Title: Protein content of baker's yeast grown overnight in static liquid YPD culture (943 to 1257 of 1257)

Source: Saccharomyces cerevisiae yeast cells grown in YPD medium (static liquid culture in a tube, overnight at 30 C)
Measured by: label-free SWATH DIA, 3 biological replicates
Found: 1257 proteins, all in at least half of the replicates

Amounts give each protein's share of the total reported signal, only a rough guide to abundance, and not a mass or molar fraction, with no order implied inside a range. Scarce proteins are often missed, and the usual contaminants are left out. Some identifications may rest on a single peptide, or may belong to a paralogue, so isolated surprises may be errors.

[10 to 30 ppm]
CENPK1137D_1000
CENPK1137D_1026
CENPK1137D_1037
CENPK1137D_1159
CENPK1137D_1166
CENPK1137D_122
CENPK1137D_1263
CENPK1137D_1304
CENPK1137D_1357
CENPK1137D_1452
CENPK1137D_1481
CENPK1137D_1516
CENPK1137D_1601
CENPK1137D_163
CENPK1137D_1760
CENPK1137D_179
CENPK1137D_1907
CENPK1137D_1920
CENPK1137D_1993
CENPK1137D_201
CENPK1137D_2060
CENPK1137D_2104
CENPK1137D_2157
CENPK1137D_2174
CENPK1137D_2177
CENPK1137D_2227
CENPK1137D_2235
CENPK1137D_2267
CENPK1137D_2291
CENPK1137D_2444
CENPK1137D_2465
CENPK1137D_2580
CENPK1137D_2616
CENPK1137D_2895
CENPK1137D_2905
CENPK1137D_2964
CENPK1137D_3143
CENPK1137D_32
CENPK1137D_3291
CENPK1137D_3366
CENPK1137D_3452
CENPK1137D_3481
CENPK1137D_350
CENPK1137D_3501
CENPK1137D_3616
CENPK1137D_3659
CENPK1137D_3676
CENPK1137D_3723
CENPK1137D_3766
CENPK1137D_377
CENPK1137D_3776
CENPK1137D_3777
CENPK1137D_3922
CENPK1137D_3974
CENPK1137D_3994
CENPK1137D_4156
CENPK1137D_4185
CENPK1137D_4302
CENPK1137D_4359
CENPK1137D_4385
CENPK1137D_4398
CENPK1137D_4508
CENPK1137D_4513
CENPK1137D_4550
CENPK1137D_4574
CENPK1137D_4625
CENPK1137D_4658
CENPK1137D_4714
CENPK1137D_4730
CENPK1137D_4781
CENPK1137D_4801
CENPK1137D_482
CENPK1137D_4867
CENPK1137D_4887
CENPK1137D_50
CENPK1137D_5032
CENPK1137D_508
CENPK1137D_5115
CENPK1137D_5129
CENPK1137D_5132
CENPK1137D_5151
CENPK1137D_5157
CENPK1137D_5219
CENPK1137D_5243
CENPK1137D_5297
CENPK1137D_5359
CENPK1137D_64
CENPK1137D_666
CENPK1137D_699
CENPK1137D_748
CENPK1137D_758
CENPK1137D_762
CENPK1137D_844
CENPK1137D_899
CENPK1137D_945
CENPK1137D_977
DI49_5204
DRE2
EC1118_1E8_2718g
EC1118_1K5_1332g
EFM7
K7_AVL9
K7_DAP2
K7_DPL1
K7_PFK1
K7_RPL8B
KO01_03059
KO01_03238
MSN5_1
PEP1
RGC1
RPG1
SFB2
SGD1
SPB1
SU7_2890
VIN7_0569
VIN7_0671
VIN7_1814
VIN7_2833
VIN7_3047
VIN7_3464
VIN7_4101
VIN7_4167
VIN7_4187
YDR287W
YIL016W

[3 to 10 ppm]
ANT1
AWRI1631_142600
BNA5
CENPK1137D_10
CENPK1137D_104
CENPK1137D_1091
CENPK1137D_1096
CENPK1137D_1162
CENPK1137D_1233
CENPK1137D_1276
CENPK1137D_1278
CENPK1137D_1369
CENPK1137D_1427
CENPK1137D_1429
CENPK1137D_1571
CENPK1137D_1634
CENPK1137D_1669
CENPK1137D_1677
CENPK1137D_1687
CENPK1137D_1713
CENPK1137D_1730
CENPK1137D_1753
CENPK1137D_177
CENPK1137D_1784
CENPK1137D_1810
CENPK1137D_1817
CENPK1137D_1929
CENPK1137D_1965
CENPK1137D_1969
CENPK1137D_1999
CENPK1137D_2082
CENPK1137D_2103
CENPK1137D_213
CENPK1137D_2133
CENPK1137D_2223
CENPK1137D_2266
CENPK1137D_2273
CENPK1137D_2276
CENPK1137D_2297
CENPK1137D_2385
CENPK1137D_2449
CENPK1137D_2476
CENPK1137D_2578
CENPK1137D_2600
CENPK1137D_2618
CENPK1137D_2661
CENPK1137D_2672
CENPK1137D_2673
CENPK1137D_2712
CENPK1137D_277
CENPK1137D_2874
CENPK1137D_2922
CENPK1137D_2946
CENPK1137D_2955
CENPK1137D_299
CENPK1137D_3015
CENPK1137D_3034
CENPK1137D_3103
CENPK1137D_3110
CENPK1137D_3147
CENPK1137D_3159
CENPK1137D_3176
CENPK1137D_3210
CENPK1137D_3322
CENPK1137D_3326
CENPK1137D_3341
CENPK1137D_3451
CENPK1137D_3509
CENPK1137D_3569
CENPK1137D_3642
CENPK1137D_3666
CENPK1137D_3667
CENPK1137D_3714
CENPK1137D_3809
CENPK1137D_384
CENPK1137D_3868
CENPK1137D_3911
CENPK1137D_3943
CENPK1137D_3982
CENPK1137D_40
CENPK1137D_4099
CENPK1137D_4115
CENPK1137D_4220
CENPK1137D_4226
CENPK1137D_4236
CENPK1137D_4282
CENPK1137D_4328
CENPK1137D_4357
CENPK1137D_4421
CENPK1137D_4473
CENPK1137D_4559
CENPK1137D_4561
CENPK1137D_4601
CENPK1137D_4617
CENPK1137D_4635
CENPK1137D_4647
CENPK1137D_4719
CENPK1137D_4868
CENPK1137D_4877
CENPK1137D_4886
CENPK1137D_4912
CENPK1137D_4920
CENPK1137D_4961
CENPK1137D_5026
CENPK1137D_5218
CENPK1137D_5235
CENPK1137D_5236
CENPK1137D_5348
CENPK1137D_5391
CENPK1137D_5424
CENPK1137D_573
CENPK1137D_649
CENPK1137D_693
CENPK1137D_753
CENPK1137D_872
CENPK1137D_89
CENPK1137D_984
CENPK1137D_991
COX2
CSS1
DHR2_2
EC1118_1L7_2003g
EC1118_1P2_0485g
GDH2
GRS66_008856
K7_EXG2
K7_IZH2
K7_MIS1
K7_MVD1
K7_NPT1
K7_NPY1
K7_PDS5
K7_RPL37A
K7_YGL157W
KO01_02259
LSM1
RSM26_1
SCS3
SU7_1310
SU7_3225
TRA1_2
UTR4
VIN7_2136
VIN7_2484
VIN7_2922
VIN7_4274
VIN7_7342
YDR276C
YHR135C
YLR292C
YOR356W

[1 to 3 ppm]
CENPK1137D_1111
CENPK1137D_1286
CENPK1137D_13
CENPK1137D_1339
CENPK1137D_1399
CENPK1137D_1572
CENPK1137D_1850
CENPK1137D_2033
CENPK1137D_2200
CENPK1137D_2854
CENPK1137D_2935
CENPK1137D_3156
CENPK1137D_3232
CENPK1137D_3337
CENPK1137D_3426
CENPK1137D_3655
CENPK1137D_4127
CENPK1137D_4223
CENPK1137D_452
CENPK1137D_799
DI49_1797
K7_MET17
K7_NCP1
K7_RKR1
K7_RTN2
NAB2
NPY1
RAS1_2
SNQ2_3
SU7_0774
SU7_1662
VIN7_4705
VIN7_9000
YJL141C

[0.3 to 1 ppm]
CENPK1137D_1184
CENPK1137D_4596
YTM1